Steryl-sulfatase (Sts), Rattus norvegicus

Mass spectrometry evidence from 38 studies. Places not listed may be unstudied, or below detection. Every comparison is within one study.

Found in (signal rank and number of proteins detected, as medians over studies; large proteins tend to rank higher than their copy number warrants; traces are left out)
- skeletal muscle — rank 1300 of 3400 (1 study)
- liver — rank 1300 of 3100 (12 studies, middle half 890 to 1300)
- glomerulus — rank 2200 of 6200 (1 study)
- heart — rank 2000 of 4600 (5 studies, 1300 to 2400)
- heart left ventricle — rank 1800 of 3600 (2 studies, 1600 to 1900)
- left ventricle — rank 2400 of 5400 (1 study)
- kidney — rank 2800 of 7300 (3 studies, 2300 to 3400)
- kidney tubules — rank 2700 of 5900 (1 study)
- testis — rank 2700 of 5600 (1 study)
- right ventricle — rank 2900 of 5300 (1 study)
- trigeminal ganglion — rank 2800 of 4800 (1 study)
- spinal cord — rank 3500 of 6200 (3 studies, 2700 to 4000)
- cultured neuronal cells — rank 3700 of 6300 (1 study)
- right atrium — rank 3600 of 5700 (1 study)
- NR8383 cells — rank 3800 of 6000 (1 study)
- cardiomyocytes — rank 3600 of 5500 (1 study)
- bone marrow mesenchymal stromal cells — rank 4700 of 7300 (1 study)
- neurointermediate lobe of pituitary — rank 4800 of 7300 (2 studies, 4500 to 5100)
- frontal cortex — rank 4700 of 6700 (1 study)
- INS-1E cells — rank 7000 of 10000 (1 study)

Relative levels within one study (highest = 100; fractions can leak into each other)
- left ventricle 100, right ventricle 58, right atrium 39, left atrium 21
- liver 100, testis 20, kidney 13, brain 10, down to spleen 7
- skeletal muscle 100, kidney 52, testis 42, lung 22
- angiotumoroids 100, microvascular fragment spheroids 80, tumor cell spheroids 36

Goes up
- angiotumoroids of primary rat breast tumor cells co-cultured with adipose-derived microvascular fragments in low-attachment culture vs spheroids of primary rat breast tumor cells grown in low-attachment culture; angiotumoroid (tumor cells plus microvascular fragments) vs tumor cell spheroid: 2.8x (n=4)
- membrane-enriched fraction of rat L6 myoblast cell line differentiated into myotubes; 1 day of differentiation vs undifferentiated myoblasts: 1.4x (n=3)
- membrane-enriched fraction of rat L6 myoblast cell line differentiated into myotubes; 3 days of differentiation vs undifferentiated myoblasts: 3.1x (n=3)
- membrane-enriched fraction of rat L6 myoblast cell line differentiated into myotubes; 7-day myotubes vs undifferentiated myoblasts: 6.3x (n=3)
- neonatal rat ventricular myocytes in culture; Tbx18 transduction vs GFP transduction: 2.1x (n=5)
- primary cells from DMBA-induced mammary tumours of female Wistar rats, expanded in culture; 3D spheroid culture vs 2D monolayer culture: 2.3x (n=5)

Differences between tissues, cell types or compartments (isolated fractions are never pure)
- Rattus norvegicus; brain vs liver: quantified only in liver (n=3)
- heart tissue of rats; left atrium vs left ventricle: 4.6x lower (n=3)
- Rattus norvegicus; liver vs brain: 9.8x higher (n=8, technical repeats)
- Rattus norvegicus; lung vs kidney: 2.5x lower (n=4)
- Rattus norvegicus; leg muscle vs kidney: 2x higher (n=4)
- Rattus norvegicus; testis vs liver, both fresh frozen: 4.5x lower (n=4)